# Homo sapiens BOD1L1 (Biorientation of chromosomes in cell division protein 1-like 1) (entries 1 to 243 of 729)

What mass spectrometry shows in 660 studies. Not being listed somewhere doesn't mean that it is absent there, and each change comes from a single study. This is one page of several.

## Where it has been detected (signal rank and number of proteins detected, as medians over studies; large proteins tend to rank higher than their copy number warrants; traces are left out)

• embryoid bodies: rank 130 of 7200 (1 study)
• KBM-7 cells: rank 180 of 7500 (1 study)
• JJN-3 cells: rank 280 of 8400 (1 study)
• RC-K8 cells: rank 310 of 7800 (1 study)
• LM2 cells: rank 300 of 7400 (1 study)
• NCI-H929 cells: rank 350 of 8500 (1 study)
• naive pluripotent stem cells: rank 260 of 4300 (1 study)
• 1BR3-hTERT cells: rank 360 of 7400 (1 study)
• high-grade glioma: rank 300 of 4600 (1 study)
• OCI-Ly1 cells: rank 400 of 7900 (1 study)
• fibroblasts (Homo sapiens with Murine respirovirus): rank 400 of 7300 (1 study)
• foreskin fibroblasts: rank 450 of 7200 (1 study)
• NALM-6 cells: rank 480 of 8100 (1 study)
• MEL202 R625G-DEG cells: rank 530 of 7900 (1 study)
• iPSC-derived neural cells: rank 560 of 8300 (1 study)
• OVCAR-8 cells: rank 500 of 6600 (1 study)
• renal proximal tubular epithelial cells (Homo sapiens with BK polyomavirus): rank 590 of 7500 (1 study)
• aortic endothelial cells: rank 630 of 8600 (1 study)
• renal proximal tubular epithelial cells: rank 590 of 7500 (1 study)
• A549 cells (Homo sapiens with Simian adenovirus Y25 with Severe acute respiratory syndrome coronavirus 2): rank 560 of 6400 (1 study)
• lung endothelial cells: rank 650 of 8500 (1 study)
• B cells: rank 470 of 4400 (2 studies, 81 to 860)
• kidney endothelial cells: rank 670 of 8500 (1 study)
• brain endothelial cells: rank 670 of 8500 (1 study)
• Hep3B2.1-7 cells: rank 610 of 6600 (1 study)
• NCI-H1568 cells: rank 650 of 7200 (1 study)
• liver endothelial cells: rank 750 of 8400 (1 study)
• urothelial cells: rank 720 of 7500 (1 study)
• urothelial cells (Homo sapiens with BK polyomavirus): rank 720 of 7500 (1 study)
• cultured breast cell line: rank 720 of 6900 (1 study)
• iPSC-derived retinal pigment epithelium: rank 760 of 7600 (1 study)
• HaCaT cells (Homo sapiens with Human alphaherpesvirus 1): rank 670 of 5800 (1 study)
• soleus muscle: rank 700 of 5800 (1 study)
• cardiac endothelial cells: rank 850 of 8400 (1 study)
• HFFF-TERT fibroblasts (Homo sapiens with Human betaherpesvirus 5): rank 790 of 7000 (2 studies, 730 to 850)
• fibroblasts (Homo sapiens with Human betaherpesvirus 5): rank 800 of 6900 (1 study)
• blood outgrowth endothelial cells: rank 890 of 8300 (1 study)
• DAOY cells: rank 840 of 7000 (1 study)
• tumor: rank 820 of 6200 (1 study)
• K029A cells: rank 860 of 6600 (1 study)
• mammary xenograft tumor (Homo sapiens with Mus musculus): rank 1000 of 8100 (1 study)
• ovarian clear cell carcinoma cells: rank 890 of 6100 (1 study)
• iPSC-derived neuronal cells: rank 1000 of 7600 (1 study)
• T-ALL cells: rank 1000 of 7500 (1 study)
• HLE-B3 cells: rank 800 of 4600 (1 study)
• Huh7 cells (Homo sapiens with MERS coronavirus): rank 1000 of 6900 (1 study)
• MEG-01 cells: rank 1000 of 7300 (2 studies)
• SNU-423 cells: rank 1000 of 6600 (1 study)
• kidney tubular epithelial cells: rank 1200 of 9200 (1 study)
• BT-20 cells: rank 1200 of 8100 (1 study)
• CD34+ hematopoietic stem/progenitor cells: rank 1100 of 7000 (1 study)
• THP-1 macrophages (Homo sapiens with Vaccinia virus): rank 1100 of 7200 (1 study)
• GSC456 glioblastoma stem cells: rank 1100 of 7000 (1 study)
• HT-1080 cells: rank 1300 of 8200 (3 studies, 1000 to 1700)
• induced neurons: rank 1200 of 7600 (3 studies, 900 to 3200)
• iPSC-derived microglia: rank 1100 of 6500 (1 study)
• pancreatic neuroendocrine neoplasm: rank 1200 of 7000 (1 study)
• MCF7 and T47D cells: rank 1300 of 7400 (1 study)
• TEX cells: rank 1200 of 6800 (1 study)
• N/TERT-1 keratinocytes: rank 1200 of 6900 (1 study)
• embryonic stem cells: rank 1300 of 7200 (5 studies, 560 to 4000)
• T2 cells: rank 1000 of 4700 (1 study)
• HFFF-TERT fibroblasts: rank 1300 of 6900 (2 studies, 520 to 2000)
• giant cell tumor of bone cells: rank 1300 of 7000 (1 study)
• mesenchymal stem cells: rank 1300 of 6900 (2 studies, 940 to 1700)
• HFFF-TERT fibroblasts (Homo sapiens with Vaccinia virus): rank 1300 of 6900 (2 studies, 560 to 2100)
• D283 Med cells: rank 1600 of 9600 (1 study)
• peripheral blood mononuclear cells: rank 1300 of 6100 (4 studies, 1100 to 4200)
• SKM-1 cells: rank 1300 of 6000 (1 study)
• A-498 cells: rank 1400 of 7400 (1 study)
• fibroblasts: rank 1400 of 7300 (3 studies, 400 to 2300)
• naive B cells: rank 960 of 3300 (2 studies, 430 to 1500)
• testis: rank 1300 of 5700 (1 study)
• U1 cells (Homo sapiens with Human immunodeficiency virus 1): rank 1400 of 6400 (1 study)
• lung adenocarcinoma cells: rank 1500 of 7100 (2 studies, 1400 to 1600)
• Huh7 cells (Homo sapiens with SARS coronavirus): rank 1400 of 6500 (1 study)
• LNCaP AI cells: rank 1500 of 6700 (1 study)
• Huh7 cells (Homo sapiens with Severe acute respiratory syndrome coronavirus 2): rank 1600 of 7600 (1 study)
• IMR-32 cells: rank 1000 of 3200 (1 study)
• fibroblasts (Homo sapiens with human cytomegalovirus): rank 1500 of 6600 (1 study)
• osteosarcoma cells: rank 1600 of 7100 (1 study)
• SNU-C5 cells (Homo sapiens with Escherichia coli): rank 1800 of 9100 (1 study)
• cervical squamous cell carcinoma cells: rank 1500 of 6300 (1 study)
• SNU-C5 cells: rank 1700 of 8000 (1 study)
• MOLT-4 cells: rank 1400 of 5600 (2 studies, 1200 to 1600)
• PL-21 cells: rank 1500 of 5700 (1 study)
• SK-MEL-28 cells: rank 2000 of 11000 (1 study)
• Hs 578T cells: rank 1500 of 5500 (1 study)
• GAMG cells: rank 1700 of 7400 (1 study)
• A673 cells: rank 1500 of 5900 (2 studies, 1300 to 1700)
• AMO-1 cells: rank 1400 of 5300 (1 study)
• cancer cell lines: rank 1700 of 6900 (2 studies, 580 to 2800)
• BeWo b30 cells: rank 1300 of 4000 (1 study)
• TIG-3 cells: rank 1600 of 6700 (1 study)
• HL-60 cells: rank 1500 of 5500 (4 studies, 1400 to 2500)
• Mono-Mac-6 cells: rank 1600 of 6000 (1 study)
• EOL-1 cells: rank 1600 of 5900 (1 study)
• HFFF2 cells (Homo sapiens with Human betaherpesvirus 5): rank 1700 of 6800 (1 study)
• CD8+ T cells: rank 960 of 2100 (1 study)
• A549 cells (Homo sapiens with Severe acute respiratory syndrome coronavirus 2): rank 1600 of 6000 (2 studies, 840 to 2400)
• SIG-M5 cells: rank 1600 of 5800 (1 study)
• MRC-5 cells (Homo sapiens with Simian adenovirus Y25 with Severe acute respiratory syndrome coronavirus 2): rank 1600 of 5900 (1 study)
• retinal pigment epithelium: rank 1800 of 7100 (1 study)
• SH-SY5Y cells: rank 1900 of 7500 (11 studies, middle half 1500 to 3300)
• MRC-5 cells: rank 1700 of 5900 (1 study)
• PLB-985 cells: rank 1700 of 5900 (1 study)
• AsPC-1 cells: rank 1800 of 6700 (1 study)
• luminal progenitor cells: rank 1700 of 5800 (1 study)
• MAST109 cells: rank 2100 of 8700 (1 study)
• 1321N1 cells: rank 2300 of 11000 (1 study)
• HK-2 cells (Homo sapiens with Severe acute respiratory syndrome coronavirus 2): rank 1500 of 4300 (1 study)
• ARPE-19 cells: rank 1800 of 6600 (2 studies, 740 to 2900)
• Mast97 cells: rank 2100 of 8700 (1 study)
• ML-2 cells: rank 1700 of 5800 (1 study)
• KG-1a cells: rank 1800 of 6000 (1 study)
• VCaP cells: rank 1900 of 7100 (1 study)
• Panc 10.05 cells: rank 1700 of 5500 (1 study)
• choroid plexus organoids: rank 1900 of 6300 (1 study)
• RKO cells: rank 2000 of 7300 (3 studies, 940 to 3700)
• THP-1 cells: rank 1800 of 6000 (11 studies, middle half 1400 to 2600)
• HFFF2 cells: rank 1900 of 6700 (1 study)
• 293T cells (Homo sapiens with Severe acute respiratory syndrome coronavirus 2): rank 2000 of 7600 (1 study)
• OVCAR-3 cells: rank 2000 of 7300 (3 studies, 1400 to 4000)
• Merkel cell carcinoma xenograft tumor (Homo sapiens with Mus musculus): rank 2400 of 11000 (1 study)
• MM6 cells: rank 1800 of 5900 (1 study)
• Flp-In T-REx 293 cells: rank 2200 of 8300 (1 study)
• 293T cells: rank 2100 of 7600 (1 study)
• bone marrow mesenchymal stem cells: rank 2000 of 7100 (1 study)
• LPS141 cells: rank 2000 of 6600 (1 study)
• OCI-AML5 cells: rank 1800 of 5900 (1 study)
• CHME3 cells: rank 1500 of 3800 (1 study)
• Ewing sarcoma cells: rank 2100 of 7300 (1 study)
• SK-N-SH cells (Homo sapiens with Severe acute respiratory syndrome coronavirus 2): rank 1600 of 4600 (1 study)
• JeKo-1 cells: rank 1800 of 5500 (1 study)
• SET-2 cells: rank 1900 of 5900 (1 study)
• A375 cells: rank 1900 of 6100 (11 studies, middle half 1200 to 2900)
• blood serum: rank 900 of 1300 (1 study)
• SK-N-BE(2) cells (Homo sapiens with Human alphaherpesvirus 3): rank 1800 of 5600 (1 study)
• SU.86.86 cells: rank 2200 of 7900 (1 study)
• U937 cells: rank 1900 of 5800 (5 studies, 370 to 2000)
• KCNR cells: rank 2300 of 8700 (1 study)
• A549-hACE2 cells (Homo sapiens with Severe acute respiratory syndrome coronavirus 2): rank 2100 of 6700 (1 study)
• HPAC cells: rank 2000 of 6100 (1 study)
• PEO1 cells: rank 2000 of 6300 (1 study)
• SD-1 cells: rank 1900 of 5700 (1 study)
• BT-549 cells: rank 2100 of 7000 (3 studies, 2000 to 3300)
• monocytes: rank 1600 of 3900 (1 study)
• mammary epithelial and breast cancer cell lines: rank 1700 of 4300 (1 study)
• NB4 cells: rank 1800 of 4900 (2 studies, 1200 to 2400)
• osteoblasts: rank 2200 of 7100 (1 study)
• MO3.13 cells: rank 1100 of 1600 (1 study)
• A549-hACE2 cells: rank 2100 of 6700 (1 study)
• UT-7 cells: rank 2000 of 5900 (1 study)
• NBL-S cells: rank 1600 of 3900 (1 study)
• MD55A3 cells: rank 2300 of 7700 (1 study)
• A549-ACE2 cells (Homo sapiens with Severe acute respiratory syndrome-related coronavirus): rank 1800 of 4800 (1 study)
• neutrophils: rank 1400 of 2700 (2 studies, 730 to 2100)
• NB1 cells: rank 2400 of 8300 (2 studies, 470 to 4400)
• induced pluripotent stem cells: rank 2300 of 7700 (14 studies, middle half 2100 to 3300)
• NT2 cells: rank 2100 of 6100 (2 studies, 870 to 3300)
• KYSE-270 cells: rank 2400 of 8300 (1 study)
• colon cancer cells: rank 2100 of 6100 (1 study)
• iPSC-derived midbrain progenitor cells: rank 2200 of 6700 (1 study)
• peripheral blood AML blasts: rank 2000 of 5500 (1 study)
• SW1990 cells: rank 2300 of 7000 (1 study)
• bone marrow mesenchymal stromal cells: rank 2100 of 5800 (1 study)
• spleen: rank 1600 of 3200 (1 study)
• MM.1S cells: rank 2100 of 5900 (7 studies, 530 to 2500)
• CD4+CCR6+ T cells: rank 2000 of 5000 (1 study)
• neural stem cells: rank 2500 of 8400 (2 studies, 1100 to 4000)
• WM239A cells: rank 2400 of 7200 (1 study)
• lung microvascular endothelial cells: rank 1900 of 4600 (1 study)
• LS1034 cells: rank 2500 of 7900 (1 study)
• OCI-AML2 cells: rank 2000 of 5200 (2 studies, 1500 to 2600)
• hTERT RPE-1 cells: rank 2500 of 7800 (2 studies, 920 to 4100)
• NCI-H2030 cells: rank 2200 of 6200 (1 study)
• hESC-derived organoids: rank 2400 of 7200 (1 study)
• NT2-D1 cells: rank 2000 of 4800 (1 study)
• AC16 cells (Homo sapiens with Severe acute respiratory syndrome coronavirus 2): rank 1900 of 4400 (1 study)
• HCCLM3 cells: rank 2200 of 5800 (1 study)
• pluripotent stem cells: rank 2200 of 5600 (1 study)
• HEL92.1.7 cells: rank 2200 of 5800 (1 study)
• LM3 cells: rank 2100 of 5300 (1 study)
• RS4;11 cells: rank 2200 of 5800 (1 study)
• H9 embryonic stem cells: rank 2000 of 4600 (1 study)
• AML cells: rank 2300 of 5800 (2 studies, 990 to 3600)
• lymph node: rank 1300 of 2000 (1 study)
• pancreatic tumor: rank 2700 of 8200 (2 studies, 2300 to 3100)
• VL-17A cells: rank 2300 of 6100 (1 study)
• H4 cells: rank 2200 of 5100 (1 study)
• MDA-MB-231 cells: rank 2300 of 5700 (21 studies, middle half 1500 to 2600)
• PNT1A cells: rank 2200 of 5300 (1 study)
• A549 cells (Homo sapiens with Human adenovirus C serotype 5): rank 2300 of 5600 (1 study)
• MOLM-13 cells: rank 2300 of 5800 (3 studies, 2000 to 4500)
• NLF cells: rank 1800 of 3600 (1 study)
• SK-OV-3 cells: rank 1900 of 3900 (3 studies, 1800 to 3300)
• LS174T cells: rank 2400 of 6000 (1 study)
• A431/CCKBR cells: rank 1800 of 3500 (1 study)
• OCI-AML3 cells: rank 2000 of 4300 (3 studies, 1400 to 2100)
• HEK293T cells: rank 2300 of 5700 (33 studies, middle half 1300 to 3000)
• stem cell-derived cerebral organoids: rank 2300 of 5600 (1 study)
• THP-1 macrophages: rank 2300 of 5500 (4 studies, 540 to 3700)
• T24 cells: rank 2700 of 7700 (2 studies, 1400 to 4100)
• midbrain organoids: rank 2500 of 6300 (1 study)
• synovial fibroblasts: rank 2000 of 4100 (2 studies, 1400 to 2600)
• HFFF-TERT fibroblasts (Homo sapiens with human cytomegalovirus): rank 2400 of 5800 (1 study)
• BT40 cells: rank 2100 of 4600 (1 study)
• OPM-2 cells: rank 2800 of 8100 (1 study)
• TT cells: rank 2800 of 8100 (1 study)
• A549 cells (Homo sapiens with Influenza A virus): rank 2700 of 7100 (4 studies, 600 to 4500)
• SUM159PT cells: rank 2400 of 6000 (4 studies, 880 to 3300)
• A549 cells: rank 2600 of 6500 (21 studies, middle half 940 to 3400)
• valve interstitial cells: rank 2800 of 7600 (1 study)
• pericytes (Homo sapiens with Severe acute respiratory syndrome coronavirus 2): rank 2600 of 6500 (1 study)
• OMM2.3 cells: rank 1800 of 3300 (1 study)
• memory T cells: rank 2400 of 5500 (1 study)
• LX-2 cells: rank 2700 of 7300 (2 studies, 2700 to 2800)
• HaCaT cells: rank 2900 of 8400 (3 studies, 700 to 5100)
• MIA PaCa-2 cells: rank 2600 of 6500 (6 studies, 1100 to 4600)
• lung tumor: rank 2500 of 5900 (2 studies, 2400 to 2600)
• MCF-7 cells: rank 2600 of 6600 (17 studies, middle half 1900 to 3300)
• LS180 cells: rank 3400 of 11000 (1 study)
• Jurkat cells: rank 2700 of 6800 (11 studies, middle half 2300 to 3800)
• ME-1 cells: rank 2500 of 5800 (1 study)
• A549 cells (Homo sapiens with Influenza B virus): rank 2400 of 5300 (1 study)
• SCC13 cells: rank 2200 of 4400 (1 study)
• heart left ventricle: rank 2400 of 5300 (2 studies, 540 to 4200)
• U2OS cells: rank 2800 of 7500 (8 studies, middle half 2100 to 3900)
• naive T cells: rank 2400 of 5400 (1 study)
• U-87 MG cells: rank 2900 of 7900 (2 studies, 1900 to 4000)
• lentoid bodies: rank 3100 of 8700 (1 study)
• AML blasts: rank 2500 of 5800 (2 studies, 2100 to 2900)
• MDA-MB-231-LM2 cells: rank 2500 of 5600 (1 study)
• Patu-T cells: rank 1700 of 2800 (1 study)
• T-REx-293 cells: rank 2800 of 7100 (2 studies, 2200 to 3300)
• pericytes (Homo sapiens with Human immunodeficiency virus 1 with Severe acute respiratory syndrome coronavirus 2): rank 2700 of 6500 (1 study)
• trophectoderm-like cells: rank 3100 of 8600 (1 study)
• SEM cells: rank 3000 of 8100 (1 study)
• 22Rv1 cells: rank 2400 of 5200 (5 studies, 1000 to 3300)
• GP2d cells: rank 2600 of 6200 (1 study)
• peripheral blood leukemia cells: rank 2500 of 5600 (3 studies, 2200 to 3200)
• HEK293 cells: rank 2800 of 7000 (33 studies, middle half 2300 to 3700)
• pleura: rank 2500 of 5500 (1 study)